PC 50:7

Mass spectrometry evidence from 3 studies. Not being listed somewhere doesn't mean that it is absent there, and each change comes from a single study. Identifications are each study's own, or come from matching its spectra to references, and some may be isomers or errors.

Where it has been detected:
- skeletal muscle (Danio rerio)  1 study
- HEK293 cells (Homo sapiens)  1 study
- foreskin fibroblasts (Homo sapiens)  1 study
- foreskin fibroblasts (Homo sapiens with Human betaherpesvirus 5)  1 study
- eye (Mus musculus)  1 study

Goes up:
- HCMV infection vs mock infection, 72 h post-infection, in human foreskin fibroblast (HFF) cells grown to confluence and serum-starved: 7.2x (n=3)
- HCMV infection vs mock infection, 96 h post-infection, in human foreskin fibroblast (HFF) cells grown to confluence and serum-starved: 5.9x (n=3)